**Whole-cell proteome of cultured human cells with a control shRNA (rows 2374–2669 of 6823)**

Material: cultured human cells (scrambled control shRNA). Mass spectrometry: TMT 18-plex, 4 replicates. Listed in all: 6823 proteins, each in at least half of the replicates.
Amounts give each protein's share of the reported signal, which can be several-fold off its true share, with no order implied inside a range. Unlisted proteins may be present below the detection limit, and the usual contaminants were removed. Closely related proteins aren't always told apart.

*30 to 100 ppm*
AASDHPPT (L-aminoadipate-semialdehyde dehydrogenase-phosphopantetheinyl transferase)
AASS (Alpha-aminoadipic semialdehyde synthase, mitochondrial)
ACBD6 (Acyl-CoA-binding domain-containing protein 6)
ACOX3 (Peroxisomal acyl-coenzyme A oxidase 3)
AKAP8L (A-kinase anchor protein 8-like)
ALDH16A1 (Aldehyde dehydrogenase family 16 member A1)
ALG2 (Alpha-1,3/1,6-mannosyltransferase ALG2)
AP3M2 (AP-3 complex subunit mu-2)
ARHGAP5 (Rho GTPase-activating protein 5)
ARIH1 (E3 ubiquitin-protein ligase ARIH1)
ATP5MF (ATP synthase F(0) complex subunit f, mitochondrial)
ATP5MG (ATP synthase F(0) complex subunit g, mitochondrial)
BASP1 (Brain acid soluble protein 1)
BCAR1 (Breast cancer anti-estrogen resistance protein 1)
BCAR3 (Breast cancer anti-estrogen resistance protein 3)
BCL10 (B-cell lymphoma/leukemia 10)
BIN3 (Bridging integrator 3)
CASP4 (Caspase-4)
CDC5L (Cell division cycle 5-like protein)
CETN2 (Centrin-2)
CPPED1 (Serine/threonine-protein phosphatase CPPED1)
CRAT (Carnitine O-acetyltransferase)
CTSC (Dipeptidyl peptidase 1)
CYB5A (Cytochrome b5)
DCAF8 (DDB1- and CUL4-associated factor 8)
DHPS (Deoxyhypusine synthase)
DUSP23 (Dual specificity protein phosphatase 23)
DVL2 (Segment polarity protein dishevelled homolog DVL-2)
EIF2AK2 (Interferon-induced, double-stranded RNA-activated protein kinase)
ERCC2 (General transcription and DNA repair factor IIH helicase subunit XPD)
EXOC1 (Exocyst complex component 1)
FAH (Fumarylacetoacetase)
FHL3 (Four and a half LIM domains protein 3)
FOXK2 (Forkhead box protein K2)
FRYL (Protein furry homolog-like)
GBP2 (Guanylate-binding protein 2)
GIT1 (ARF GTPase-activating protein GIT1)
GLB1 (Beta-galactosidase)
GPAA1 (GPI-anchor transamidase component GPAA1)
GPKOW (G-patch domain and KOW motifs-containing protein)
GTF2A2 (Transcription initiation factor IIA subunit 2)
HRAS (GTPase HRas)
HSPA13 (Heat shock 70 kDa protein 13)
IK (Protein Red)
IL18 (Interleukin-18)
IPO11 (Importin-11)
ITGAV (Integrin alpha-V)
KIFC1 (Kinesin-like protein KIFC1)
KPNA5 (Importin subunit alpha-6)
LACTB (Serine beta-lactamase-like protein LACTB, mitochondrial)
LEO1 (RNA polymerase-associated protein LEO1)
LSM12 (Protein LSM12)
LYRM7 (Complex III assembly factor LYRM7)
MACO1 (Macoilin)
MAP2K3 (Dual specificity mitogen-activated protein kinase kinase 3)
MIA2 (Melanoma inhibitory activity protein 2)
MRPL1 (Large ribosomal subunit protein uL1m)
MRPL19 (Large ribosomal subunit protein bL19m)
MRPS16 (Small ribosomal subunit protein bS16m)
MRPS23 (Small ribosomal subunit protein mS23)
MT2A (Metallothionein-2)
MYH8 (Myosin-8)
NDUFAF4 (NADH dehydrogenase [ubiquinone] 1 alpha subcomplex assembly factor 4)
NEMF (Ribosome quality control complex subunit NEMF)
NFU1 (NFU1 iron-sulfur cluster scaffold homolog, mitochondrial)
NMD3 (60S ribosomal export protein NMD3)
NPC1 (NPC intracellular cholesterol transporter 1)
NUP205 (Nuclear pore complex protein Nup205)
OCIAD1 (OCIA domain-containing protein 1)
OGFOD1 (Prolyl 3-hydroxylase OGFOD1)
PABPN1 (Polyadenylate-binding protein 2)
PCIF1 (mRNA (2'-O-methyladenosine-N(6)-)-methyltransferase)
PIP4K2A (Phosphatidylinositol 5-phosphate 4-kinase type-2 alpha)
PLAT (Tissue-type plasminogen activator)
PLEKHA5 (Pleckstrin homology domain-containing family A member 5)
POLD2 (DNA polymerase delta subunit 2)
PTER (N-acetyltaurine hydrolase)
PTPA (Serine/threonine-protein phosphatase 2A activator)
RAP2B (Ras-related protein Rap-2b)
RUFY3 (Protein RUFY3)
SF3B6 (Splicing factor 3B subunit 6)
SMAD2 (Mothers against decapentaplegic homolog 2)
SMYD3 (Histone-lysine N-methyltransferase SMYD3)
SNRPC (U1 small nuclear ribonucleoprotein C)
SNX4 (Sorting nexin-4)
STAG2 (Cohesin subunit SA-2)
STK25 (Serine/threonine-protein kinase 25)
SUN2 (SUN domain-containing protein 2)
TEX264 (Testis-expressed protein 264)
TOR4A (Torsin-4A)
TRAM1 (Translocating chain-associated membrane protein 1)
TRIM33 (E3 ubiquitin-protein ligase TRIM33)
TSNAX (Translin-associated protein X)
USP10 (Ubiquitin carboxyl-terminal hydrolase 10)
VAC14 (Protein VAC14 homolog)
VPS45 (Vacuolar protein sorting-associated protein 45)
WASHC2A (WASH complex subunit 2A)
WASHC2C (WASH complex subunit 2C)
WDR37 (WD repeat-containing protein 37)
YEATS2 (YEATS domain-containing protein 2)
YME1L1 (ATP-dependent zinc metalloprotease YME1L1)

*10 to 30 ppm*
ABCF2 (ATP-binding cassette sub-family F member 2)
ACAA1 (3-ketoacyl-CoA thiolase, peroxisomal)
ACBD3 (Golgi resident protein GCP60)
ACSF2 (Medium-chain acyl-CoA ligase ACSF2, mitochondrial)
ACSL1 (Long-chain-fatty-acid--CoA ligase 1)
ACSS3 (Acyl-CoA synthetase short-chain family member 3, mitochondrial)
ADAM9 (Disintegrin and metalloproteinase domain-containing protein 9)
ADD1 (Alpha-adducin)
ADISSP (Adipose-secreted signaling protein)
AGFG1 (Arf-GAP domain and FG repeat-containing protein 1)
ALG5 (Dolichyl-phosphate beta-glucosyltransferase)
AP3S1 (AP-3 complex subunit sigma-1)
APPL1 (DCC-interacting protein 13-alpha)
AQR (RNA helicase aquarius)
ARHGAP17 (Rho GTPase-activating protein 17)
ATE1 (Arginyl-tRNA--protein transferase 1)
ATOX1 (Copper transport protein ATOX1)
BAX (Apoptosis regulator BAX)
BCS1L (Mitochondrial chaperone BCS1)
BDH2 (Dehydrogenase/reductase SDR family member 6)
BIRC2 (Baculoviral IAP repeat-containing protein 2)
BRD3 (Bromodomain-containing protein 3)
C11orf54 (Ester hydrolase C11orf54)
C11orf98 (Uncharacterized protein C11orf98)
CA13 (Carbonic anhydrase 13)
CAMK2G (Calcium/calmodulin-dependent protein kinase type II subunit gamma)
CARHSP1 (Calcium-regulated heat-stable protein 1)
CAVIN3 (Caveolae-associated protein 3)
CBX5 (Chromobox protein homolog 5)
CCDC51 (Mitochondrial potassium channel)
CDA (Cytidine deaminase)
CDC23 (Cell division cycle protein 23 homolog)
CENPF (Centromere protein F)
CFDP1 (Craniofacial development protein 1)
CHTF18 (Chromosome transmission fidelity protein 18 homolog)
CIRBP (Cold-inducible RNA-binding protein)
CLCN7 (H(+)/Cl(-) exchange transporter 7)
CLPB (Mitochondrial disaggregase)
CNPY2 (Protein canopy homolog 2)
COA7 (Cytochrome c oxidase assembly factor 7)
COG4 (Conserved oligomeric Golgi complex subunit 4)
COPS7B (COP9 signalosome complex subunit 7b)
CORO7 (Coronin-7)
COX6C (Cytochrome c oxidase subunit 6C)
CRKL (Crk-like protein)
CST1 (Cystatin-SN)
CSTF2 (Cleavage stimulation factor subunit 2)
CWC15 (Spliceosome-associated protein CWC15 homolog)
DAD1 (Dolichyl-diphosphooligosaccharide--protein glycosyltransferase subunit DAD1)
DCP1A (mRNA-decapping enzyme 1A)
DCTN5 (Dynactin subunit 5)
DCTN6 (Dynactin subunit 6)
DHCR24 (Delta(24)-sterol reductase)
DHRS1 (Dehydrogenase/reductase SDR family member 1)
DHRS7B (Dehydrogenase/reductase SDR family member 7B)
DICER1 (Endoribonuclease Dicer)
DNAJA3 (DnaJ homolog subfamily A member 3, mitochondrial)
DNAJB4 (DnaJ homolog subfamily B member 4)
DNPH1 (5-hydroxymethyl-dUMP N-hydrolase)
DOCK6 (Dedicator of cytokinesis protein 6)
DUSP3 (Dual specificity protein phosphatase 3)
ELP3 (Elongator complex protein 3)
ENOPH1 (Enolase-phosphatase E1)
EXOSC7 (Exosome complex component RRP42)
FASTKD2 (FAST kinase domain-containing protein 2, mitochondrial)
FDXR (NADPH:adrenodoxin oxidoreductase, mitochondrial)
FKBP7 (Peptidyl-prolyl cis-trans isomerase FKBP7)
FYCO1 (FYVE and coiled-coil domain-containing protein 1)
GABARAP (Gamma-aminobutyric acid receptor-associated protein)
GABARAPL2 (Gamma-aminobutyric acid receptor-associated protein-like 2)
GATAD2B (Transcriptional repressor p66-beta)
GLMN (Glomulin)
HSPG2 (Basement membrane-specific heparan sulfate proteoglycan core protein)
IFI35 (Interferon-induced 35 kDa protein)
IKBKG (NF-kappa-B essential modulator)
KANK2 (KN motif and ankyrin repeat domain-containing protein 2)
KRR1 (KRR1 small subunit processome component homolog)
LARP7 (La-related protein 7)
LLGL1 (Lethal(2) giant larvae protein homolog 1)
LMF2 (Lipase maturation factor 2)
LSG1 (Large subunit GTPase 1 homolog)
MAN1B1 (Endoplasmic reticulum mannosyl-oligosaccharide 1,2-alpha-mannosidase)
MAP2K6 (Dual specificity mitogen-activated protein kinase kinase 6)
MAPK9 (Mitogen-activated protein kinase 9)
MCCC1 (Methylcrotonoyl-CoA carboxylase subunit alpha, mitochondrial)
METTL13 (eEF1A lysine and N-terminal methyltransferase)
MFSD10 (Major facilitator superfamily domain-containing protein 10)
MKI67 (Proliferation marker protein Ki-67)
MMP1 (Interstitial collagenase)
MORF4L2 (Mortality factor 4-like protein 2)
MRPL16 (Large ribosomal subunit protein uL16m)
MRPL28 (Large ribosomal subunit protein bL28m)
MRPS27 (Small ribosomal subunit protein mS27)
MRPS31 (Small ribosomal subunit protein mS31)
MRPS34 (Small ribosomal subunit protein mS34)
MRPS6 (Small ribosomal subunit protein bS6m)
MT1X (Metallothionein-1X)
MVB12A (Multivesicular body subunit 12A)
NDRG1 (Protein NDRG1)
NIPSNAP1 (Protein NipSnap homolog 1)
NME7 (Nucleoside diphosphate kinase homolog 7)
NR3C1 (Glucocorticoid receptor)
NUP62 (Nuclear pore glycoprotein p62)
NUP88 (Nuclear pore complex protein Nup88)
NXF1 (Nuclear RNA export factor 1)
OCRL (Inositol polyphosphate 5-phosphatase OCRL)
OGT (UDP-N-acetylglucosamine--peptide N-acetylglucosaminyltransferase 110 kDa subunit)
OSBPL9 (Oxysterol-binding protein-related protein 9)
OTULIN (Ubiquitin thioesterase otulin)
OVCA2 (Esterase OVCA2)
PAFAH1B2 (Platelet-activating factor acetylhydrolase IB subunit alpha2)
PAM16 (Mitochondrial import inner membrane translocase subunit TIM16)
PCID2 (PCI domain-containing protein 2)
PCYT2 (Ethanolamine-phosphate cytidylyltransferase)
PDRG1 (p53 and DNA damage-regulated protein 1)
PEX3 (Peroxisomal biogenesis factor 3)
PHAX (Phosphorylated adapter RNA export protein)
PHF5A (PHD finger-like domain-containing protein 5A)
POGLUT3 (Protein O-glucosyltransferase 3)
POLR2C (DNA-directed RNA polymerase II subunit RPB3)
POLR2H (DNA-directed RNA polymerases I, II, and III subunit RPABC3)
PPOX (Protoporphyrinogen oxidase)
PRKAA2 (5'-AMP-activated protein kinase catalytic subunit alpha-2)
PRKAG2 (5'-AMP-activated protein kinase subunit gamma-2)
PRKAR2B (cAMP-dependent protein kinase type II-beta regulatory subunit)
QSOX2 (Sulfhydryl oxidase 2)
RAB11FIP1 (Rab11 family-interacting protein 1)
RAP1GDS1 (Rap1 GTPase-GDP dissociation stimulator 1)
RBM6 (RNA-binding protein 6)
RCN2 (Reticulocalbin-2)
REEP3 (Receptor expression-enhancing protein 3)
RGS10 (Regulator of G-protein signaling 10)
RNF113A (E3 ubiquitin-protein ligase RNF113A)
RP2 (Protein XRP2)
RPP30 (Ribonuclease P protein subunit p30)
RPS6KA4 (Ribosomal protein S6 kinase alpha-4)
RRAS2 (Ras-related protein R-Ras2)
RXRB (Retinoic acid receptor RXR-beta)
SAMD4A (Protein Smaug homolog 1)
SETD3 (Actin-histidine N-methyltransferase)
SH3GLB2 (Endophilin-B2)
SHC1 (SHC-transforming protein 1)
SHMT1 (Serine hydroxymethyltransferase, cytosolic)
SLC25A20 (Mitochondrial carnitine/acylcarnitine carrier protein)
SLC27A1 (Long-chain fatty acid transport protein 1)
SLC2A3 (Solute carrier family 2, facilitated glucose transporter member 3)
SLC30A1 (Proton-coupled zinc antiporter SLC30A1)
SLC4A1AP (Kanadaptin)
SMAP1 (Stromal membrane-associated protein 1)
SMARCA2 (SWI/SNF-related matrix-associated actin-dependent regulator of chromatin subfamily A member 2)
SMARCE1 (SWI/SNF-related matrix-associated actin-dependent regulator of chromatin subfamily E member 1)
SNRPD1 (Small nuclear ribonucleoprotein Sm D1)
SPCS3 (Signal peptidase complex subunit 3)
SRP19 (Signal recognition particle 19 kDa protein)
STK3 (Serine/threonine-protein kinase 3)
STRIP1 (Striatin-interacting protein 1)
STUB1 (E3 ubiquitin-protein ligase CHIP)
STX18 (Syntaxin-18)
SUMO3 (Small ubiquitin-related modifier 3)
SUPT4H1 (Transcription elongation factor SPT4)
TACC3 (Transforming acidic coiled-coil-containing protein 3)
TAPBP (Tapasin)
TAX1BP1 (Tax1-binding protein 1)
TBC1D13 (TBC1 domain family member 13)
TBL2 (Transducin beta-like protein 2)
TMEM205 (Transmembrane protein 205)
TMEM245 (Transmembrane protein 245)
TMX2 (Thioredoxin-related transmembrane protein 2)
TP53I3 (Quinone oxidoreductase PIG3)
TP53RK (EKC/KEOPS complex subunit TP53RK)
TPP1 (Tripeptidyl-peptidase 1)
TRIM16 (Tripartite motif-containing protein 16)
TRIM47 (E3 ubiquitin-protein ligase TRIM47)
TRIP6 (Thyroid receptor-interacting protein 6)
TSPAN6 (Tetraspanin-6)
TTC4 (Tetratricopeptide repeat protein 4)
TYMS (Thymidylate synthase)
UBE3C (Ubiquitin-protein ligase E3C)
UBQLN2 (Ubiquilin-2)
UBR5 (E3 ubiquitin-protein ligase UBR5)
UFSP2 (Ufm1-specific protease 2)
UPF2 (Regulator of nonsense transcripts 2)
UQCRH (Cytochrome b-c1 complex subunit 6, mitochondrial)
USP47 (Ubiquitin carboxyl-terminal hydrolase 47)
USP8 (Ubiquitin carboxyl-terminal hydrolase 8)
VPS11 (Vacuolar protein sorting-associated protein 11 homolog)
VPS36 (Vacuolar protein-sorting-associated protein 36)
VPS50 (Syndetin)
WAPL (Wings apart-like protein homolog)
WBP11 (WW domain-binding protein 11)
WDR26 (WD repeat-containing protein 26)
WDR70 (WD repeat-containing protein 70)
XAB2 (Pre-mRNA-splicing factor SYF1)
YTHDF1 (YTH domain-containing family protein 1)
ZNF207 (BUB3-interacting and GLEBS motif-containing protein ZNF207)